== TurboID-YFP-LTI6b plasma membrane proximity labeling in wild-type Arabidopsis thaliana seedlings ==

Five-day-old Col-0 seedlings expressing TurboID fused to YFP and LTI6b were incubated briefly with biotin. LTI6b is a small protein anchored in the plasma membrane, so the TurboID biotin ligase tags proteins at or near the cell surface. Biotinylated proteins were captured on streptavidin beads and compared with pull-downs from untransformed Col-0 seedlings, whose beads collect only naturally biotinylated and sticky background proteins. Enrichment over this background marks candidate plasma membrane-proximal proteins and does not measure cellular abundance.

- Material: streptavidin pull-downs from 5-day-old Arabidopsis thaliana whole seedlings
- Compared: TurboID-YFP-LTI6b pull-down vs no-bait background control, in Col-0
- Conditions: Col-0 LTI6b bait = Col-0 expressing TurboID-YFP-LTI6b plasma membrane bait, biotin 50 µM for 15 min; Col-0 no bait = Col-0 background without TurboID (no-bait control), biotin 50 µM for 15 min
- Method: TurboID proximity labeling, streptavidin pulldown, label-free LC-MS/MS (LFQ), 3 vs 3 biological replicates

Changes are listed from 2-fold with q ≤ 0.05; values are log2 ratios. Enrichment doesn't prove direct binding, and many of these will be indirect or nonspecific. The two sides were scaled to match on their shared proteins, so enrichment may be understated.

Of 1159 proteins compared, 109 were enriched.

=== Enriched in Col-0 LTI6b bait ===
Protein PLASTID MOVEMENT IMPAIRED 1 (PMI1) [Q9C8E6]: +9.4, q=0.003; Phototropin-2 (PHOT2) [P93025]: +8.1, q=0.02; Patellin-2 (PATL2) [Q56ZI2]: +7.8, q=0.003; Phototropin-1 (PHOT1) [O48963]: +7.8, q=0.01.

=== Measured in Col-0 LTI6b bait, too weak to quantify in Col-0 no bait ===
Hsp70-Hsp90 organizing protein 1 (HOP1) [Q9LNB6]: 3/3 replicates; Syntaxin-132 (SYP132) [Q8VZU2]: 3/3 replicates; FUNCTIONS IN: molecular_function unknown (At5g64850) [AT5G64850]: 3/3 replicates; Phenylalanine ammonia-lyase 2 (PAL2) [P45724]: 3/3 replicates; Oil body-associated protein 1A (OBAP1A) [Q9ZVY7]: 3/3 replicates; Protein SOSEKI 3 (SOK3) [Q8GYT8]: 3/3 replicates; Putative WEB family protein At1g65010, chloroplastic (At1g65010) [F4I8B9]: 3/3 replicates; Uncharacterized protein At3g61260 (At3g61260) [Q9M2D8]: 3/3 replicates; Serine/threonine-protein kinase 52 (CBC2) [Q9FGB1]: 3/3 replicates; Remorin (DBP) [O80837]: 3/3 replicates; Filament-like plant protein 4 (FPP4) [Q0WSY2]: 3/3 replicates; At1g10140 (At1g10140) [AT1G10140]: 3/3 replicates; Protein PSK SIMULATOR 3 (PSI3) [P0DO24]: 3/3 replicates; Plant protein of unknown function (DUF946) (At2g44230) [AT2G44230]: 3/3 replicates; Secretory carrier-associated membrane protein 3 (SCAMP3) [Q9M5P2]: 3/3 replicates.
Leucine-rich repeat receptor protein kinase HPCA1 (HPCA1) [Q8GZ99]: 3/3 replicates; Dynein light chain type 1 family protein (At4g15930) [AT4G15930]: 3/3 replicates; Phenylalanine ammonia-lyase 1 (PAL1) [P35510]: 3/3 replicates; Protein WEAK CHLOROPLAST MOVEMENT UNDER BLUE LIGHT 1 (WEB1) [O48724]: 3/3 replicates; Protein kinase superfamily protein (AT3G63260): 3/3 replicates; unknown protein (At3g48200) [AT3G48200]: 3/3 replicates; Protein NOI4 (NOI4) [O22633]: 3/3 replicates; Oil body-associated protein 2A (OBAP2A) [Q941A4]: 3/3 replicates; unknown protein (AT3G01860): 3/3 replicates; Ubiquitin-specific protease family C19-related protein (AT1G78880.1): 3/3 replicates; Mechanosensitive ion channel protein 9 (MSL9) [Q84M97]: 3/3 replicates; Binding partner of ACD11 1 (BPA1) [Q9LFD5]: 3/3 replicates; Uncharacterized membrane protein At1g16860 (At1g16860) [Q9FZ45]: 3/3 replicates; Protein kinase superfamily protein (At5g14720) [AT5G14720]: 3/3 replicates; Protein PLASTID MOVEMENT IMPAIRED 2 (PMI2) [Q9C9N6]: 3/3 replicates.
FUNCTIONS IN: molecular_function unknown (At5g09960) [AT5G09960]: 3/3 replicates; Probable serine/threonine-protein kinase PBL16 (PBL16) [Q9FM85]: 3/3 replicates; Putative MO25-like protein At5g47540 (At5g47540) [Q9FGK3]: 3/3 replicates; Filament-like plant protein 6 (FPP6) [Q9C698]: 3/3 replicates; Novel plant SNARE 13 (NPSN13) [Q9LRP1]: 3/3 replicates; J domain-containing protein required for chloroplast accumulation response 1 (JAC1) [Q9C9Q4]: 3/3 replicates; AGC (cAMP-dependent, cGMP-dependent and protein kinase C) kinase family protein (AT4G14350.2): 3/3 replicates; ARM repeat superfamily protein (At4g33945) [AT4G33945]: 3/3 replicates; Family of unknown function (DUF662) (At3g52920) [AT3G52920]: 3/3 replicates; Secretory carrier-associated membrane protein 4 (SCAMP4) [Q9C6X2]: 3/3 replicates; Dynein light chain type 1 family protein (At1g23220) [AT1G23220]: 3/3 replicates; Family of unknown function (DUF662) (AT5G03660): 3/3 replicates; Probable ADP-ribosylation factor GTPase-activating protein AGD14 (AGD14) [Q8RXE7]: 3/3 replicates; Pentatricopeptide repeat (PPR) superfamily protein (At4g14200) [AT4G14200]: 3/3 replicates; Putative E3 ubiquitin-protein ligase XBAT35 (XBAT35) [Q4FE47]: 3/3 replicates.
Receptor-like protein kinase HERK 1 (HERK1) [Q9LX66]: 3/3 replicates; Remorin family protein (AT1G67590): 3/3 replicates; Remorin family protein (AT2G02170): 3/3 replicates; Cycloartenol-C-24-methyltransferase (SMT1) [Q9LM02]: 3/3 replicates; Novel plant SNARE 11 (NPSN11) [Q944A9]: 3/3 replicates; Plasma membrane-associated cation-binding protein 1 (PCAP1) [Q96262]: 3/3 replicates; Mechanosensitive ion channel protein 6 (MSL6) [Q9SYM1]: 3/3 replicates; CDPK-related kinase 1 (CRK1) [O80673]: 3/3 replicates; unknown protein (At2g30930) [AT2G30930]: 3/3 replicates; Protein PHYTOCHROME KINASE SUBSTRATE 2 (PKS2) [Q9M9T4]: 3/3 replicates; RING/U-box superfamily protein (AT2G14835): 3/3 replicates; Probable ADP-ribosylation factor GTPase-activating protein AGD8 (AGD8) [Q8H100]: 3/3 replicates; alpha/beta-Hydrolases superfamily protein (AT3G23540): 3/3 replicates; Probable LRR receptor-like serine/threonine-protein kinase At1g06840 (At1g06840) [C0LGD7]: 3/3 replicates; Protein kinase superfamily protein (At5g58950) [AT5G58950]: 3/3 replicates.
Cyclic nucleotide-gated ion channel 1 (CNGC1) [O65717]: 3/3 replicates; microtubule-associated protein-related (At4g39320) [AT4G39320]: 3/3 replicates; SOUL heme-binding family protein (AT2G37970.1): 3/3 replicates; Serine/threonine-protein kinase 54 (CBC1) [Q9SSA4]: 3/3 replicates; Protein kinase superfamily protein (At5g50860) [AT5G50860]: 3/3 replicates; BEST Arabidopsis thaliana protein match is: 18S pre-ribosomal assembly protein gar2-related (TAIR:AT2G03810.4) (AT1G13650): 3/3 replicates; ABC transporter G family member 35 (ABCG35) [Q7PC86]: 3/3 replicates; Protein STRUBBELIG-RECEPTOR FAMILY 7 (SRF7) [Q9LUL4]: 3/3 replicates; Protein HOMOLOG OF MAMMALIAN LYST-INTERACTING PROTEIN 5 (LIP5) [Q9SZ15]: 3/3 replicates; Calcium-dependent protein kinase 1 (CPK1) [Q06850]: 3/3 replicates; Probable serine/threonine-protein kinase PBL10 (PBL10) [P46573]: 3/3 replicates; Nodulin-related protein 1 (NRP1) [Q9ZQ80]: 3/3 replicates; LRR receptor-like serine/threonine-protein kinase GHR1 (GHR1) [C0LGQ9]: 3/3 replicates; Formin-like protein 6 (FH6) [Q9FJX6]: 3/3 replicates; WEB family protein At5g16730, chloroplastic (At5g16730) [Q9LFE4]: 3/3 replicates.
unknown protein (At5g63905) [AT5G63905]: 3/3 replicates; ATPase 3, plasma membrane-type (AHA3) [P20431]: 3/3 replicates; Calcium-binding EF hand family protein (At1g20760) [AT1G20760]: 3/3 replicates; Phosphatidylinositol 4-phosphate 5-kinase 9 (PIP5K9) [Q8L850]: 3/3 replicates; Leucine-rich repeat (LRR) family protein (At5g07910) [AT5G07910]: 3/3 replicates; Protein PHYTOCHROME KINASE SUBSTRATE 4 (PKS4) [Q9FYE2]: 3/3 replicates; Protein kinase superfamily protein (At3g59110) [AT3G59110]: 3/3 replicates; Probable carboxylesterase 11 (CXE11) [Q9LK21]: 3/3 replicates; neurofilament protein-related (At3g05900) [AT3G05900]: 3/3 replicates; AGC (cAMP-dependent, cGMP-dependent and protein kinase C) kinase family protein (At3g23310) [AT3G23310]: 3/3 replicates; unknown protein (AT4G36500): 3/3 replicates; C2 domain-containing protein At1g53590 (NTMC2T6.1) [Q93XX4]: 3/3 replicates; unknown protein (AT3G27350): 3/3 replicates; 187-kDa microtubule-associated protein AIR9 (AIR9) [F4IIU4]: 3/3 replicates; unknown protein (AT5G16030): 3/3 replicates.
Probable protein S-acyltransferase 19 (PAT19) [Q8L5Y5]: 3/3 replicates; Late embryogenesis abundant protein At3g53040 (At3g53040) [Q9LF88]: 3/3 replicates; Phospholipase D delta (PLDDELTA) [Q9C5Y0]: 3/3 replicates; Serine/threonine-protein kinase PBL27 (PBL27) [Q1PDV6]: 3/3 replicates; Putative methylesterase 14, chloroplastic (MES14) [Q9FVW3]: 3/3 replicates; Probable serine/threonine-protein kinase At1g54610 (At1g54610) [Q9ZVM9]: 3/3 replicates; Transducin/WD40 repeat-like superfamily protein (AT3G05090.2): 3/3 replicates; Probable serine/threonine-protein kinase PBL17 (PBL17) [Q8H1E3]: 3/3 replicates; hydroxyproline-rich glycoprotein family protein (At5g52430) [AT5G52430]: 3/3 replicates; Protein kinase superfamily protein (At5g37790) [AT5G37790]: 3/3 replicates; Kinesin-like protein KIN-14B (KIN14B) [Q9FKP4]: 3/3 replicates; MAP3K epsilon protein kinase 1 (M3KE1) [Q9LJD8]: 3/3 replicates; Interactor of constitutive active ROPs 1 (ICR1) [Q8LE98]: 3/3 replicates; Protein WEAK CHLOROPLAST MOVEMENT UNDER BLUE LIGHT-like 3 (WEL3) [Q9FMN1]: 3/3 replicates; FUNCTIONS IN: molecular_function unknown (At5g64090) [AT5G64090]: 3/3 replicates.

Blue-light receptors phototropin-1 and phototropin-2 are strongly enriched, together with PLASTID MOVEMENT IMPAIRED 1, which acts in phototropin-dependent chloroplast movement. Other top hits are established plasma membrane or cell-periphery proteins: patellin-2, syntaxin-132, remorin, SOSEKI 3 and phospholipase D delta. Whole seedlings were used, so the hits mix proteins from every tissue in which the bait is expressed.